NAD+-dependent succinate semialdehyde dehydrogenase (sad-II), Pseudomonas putida

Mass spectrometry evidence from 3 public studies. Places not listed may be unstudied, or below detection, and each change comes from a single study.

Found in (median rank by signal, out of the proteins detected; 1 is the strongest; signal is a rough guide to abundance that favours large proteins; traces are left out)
- cultured cells — no. 1400 of 2600 (3 studies, 1300 to 2400)

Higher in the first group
- Pseudomonas putida KT2440 CRISPRi strains engineered for isoprenol production | CRISPRi PP_0368+PP_0751+PP_4189 vs control strain | 5.1× (n=3)
- Pseudomonas putida KT2440 CRISPRi strains engineered for isoprenol production | CRISPRi PP_0751+PP_4191 vs control strain | 5.6× (n=3)
- Pseudomonas putida KT2440 CRISPRi strains engineered for isoprenol production | CRISPRi PP_0751+PP_4192 vs control strain | 4.2× (n=3)
- Pseudomonas putida KT2440 cells in early exponential growth | 30 mM NaF vs no NaF in PP_3125 deletion | 2.4× (n=3)
- Pseudomonas putida KT2440 cells in early exponential growth | 0.2 mM NaF vs no NaF in crcB deletion | 3× (n=3)

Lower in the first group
- Pseudomonas putida KT2440 CRISPRi strains engineered for isoprenol production | CRISPRi PP_0368+PP_0751+PP_0813 vs control strain | quantified only in control (n=3)